## THA8, Protein THYLAKOID ASSEMBLY 8, chloroplastic in Arabidopsis thaliana

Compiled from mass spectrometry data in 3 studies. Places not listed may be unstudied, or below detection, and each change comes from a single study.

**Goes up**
* gun1-101 clpc1 double mutant (20 days) vs wild type (11 days), in seedlings of Arabidopsis thaliana Col-0: quantified only in gun1 clpc1 double (n=3)

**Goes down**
* Cvi-0 vs Col-0, imbibed seeds, monosomal fraction, in seeds of Arabidopsis thaliana accession Cvi-0 vs seeds of Arabidopsis thaliana accession Col-0: 6.8× (n=3)
* carbon starvation vs control with carbon, in Arabidopsis thaliana Col-0 plants: quantified only in control (n=4)
* carbon starvation vs control with carbon, in atg5 knockout, in Arabidopsis thaliana plants: quantified only in atg5 control (n=4)
* nitrogen starvation vs control with nitrogen, in atg5 knockout, in Arabidopsis thaliana plants: quantified only in atg5 control (n=4)
* carbon starvation vs control with carbon, in atg8 nine-gene mutant, in Arabidopsis thaliana plants: quantified only in atg8 control (n=4)